**Inosine-uridine preferring nucleoside hydrolase (PP_2460), Pseudomonas putida**

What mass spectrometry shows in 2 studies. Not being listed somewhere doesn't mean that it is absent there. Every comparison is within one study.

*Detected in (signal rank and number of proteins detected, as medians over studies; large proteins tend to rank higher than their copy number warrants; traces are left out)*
  cultured cells — no. 1300 of 1900 (1 study)

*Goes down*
  Pseudomonas putida KT2440 engineered strain 2595; 48 h vs 8 h in deepwell plates: 3.1x (n=3)
  Pseudomonas putida KT2440 engineered strain 2595; 48 h vs 8 h in tubes: 1.8x (n=3)